Ccdc149, Coiled-coil domain containing 149, Mus musculus

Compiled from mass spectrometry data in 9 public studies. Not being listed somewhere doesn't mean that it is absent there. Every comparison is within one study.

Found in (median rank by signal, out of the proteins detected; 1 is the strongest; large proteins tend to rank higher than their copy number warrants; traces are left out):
pancreas; rank 3800 of 7900 (1 study)
embryonic fibroblasts; rank 4500 of 9000 (1 study)
hippocampus; rank 4900 of 8400 (1 study)
cerebral cortex; rank 4800 of 7500 (2 studies, 3900 to 5600)
blood progenitor cells; rank 5700 of 8300 (1 study)
brain; rank 6800 of 9900 (1 study)

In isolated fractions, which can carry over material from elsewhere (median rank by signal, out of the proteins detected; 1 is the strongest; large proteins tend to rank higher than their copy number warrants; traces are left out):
striatum, synaptosomes; rank 2200 of 7800 (1 study)

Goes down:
GATA-2 -77 enhancer mutant vs wild type [FACS-sorted blood progenitor cells from mice]: 7.1-fold (n=3)
cerulein-induced acute pancreatitis vs sham [pancreas of mice]: 1.6-fold (n=6)

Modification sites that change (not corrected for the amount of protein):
S61 phosphorylation (A0A0G2JF66): pilocarpine-induced status epilepticus vs mock treatment, both 4 h after, diazepam given to both [hippocampus of adult male C57BL/6N mice]: 1.4-fold higher (n=4)